## Crocc2 Ciliary rootlet coiled-coil protein 2 in Mus musculus

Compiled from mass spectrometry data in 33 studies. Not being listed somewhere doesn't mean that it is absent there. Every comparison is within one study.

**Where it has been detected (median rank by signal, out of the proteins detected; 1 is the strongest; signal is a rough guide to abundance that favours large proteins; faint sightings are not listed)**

- alveolar type 2 cells  no. 17 of 3700 (1 study)
- forebrain  no. 180 of 7600 (1 study)
- type II pneumocytes  no. 140 of 1600 (1 study)
- astrocytes  no. 980 of 6200 (1 study)
- trachea  no. 600 of 1300 (1 study)
- cerebral microvessels  no. 960 of 2300 (1 study)
- lung  no. 1700 of 6000 (10 studies, middle half 770 to 2400)
- kidney glomerulus  no. 2200 of 8800 (1 study)
- ovary  no. 1900 of 5900 (1 study)
- osteoclasts  no. 1500 of 3500 (1 study)
- bone marrow monocytes  no. 2300 of 4100 (1 study)
- microglia  no. 3100 of 7400 (2 studies, 1900 to 4300)
- brain endothelial cells  no. 2900 of 6400 (2 studies, 2600 to 3300)
- cerebral cortex  no. 3400 of 7100 (2 studies, 3100 to 3600)
- brain  no. 3900 of 8400 (4 studies, 3200 to 6300)
- cerebellum  no. 3400 of 6000 (1 study)
- kidney  no. 3700 of 7000 (2 studies, 2500 to 4900)
- thalamus  no. 4800 of 8800 (1 study)

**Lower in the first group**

- bleomycin vs saline, in Vcan heterozygous mice [lung tissue of mice]: 2.1-fold (n=3)

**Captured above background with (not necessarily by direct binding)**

- HOXA5 pull-down vs IgG control [chromatin immunoprecipitates from formaldehyde-crosslinked lung of C57BL/6N mice]: 8.8-fold (n=4)

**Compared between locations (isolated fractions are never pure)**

- CD11b-high vs CD11b-low precursors, both from control mice [Mus musculus bone marrow monocytes]: 1.8-fold lower (n=4)
- dorsal spinal cord vs dorsal root ganglia [Mus musculus]: 2-fold lower (n=6)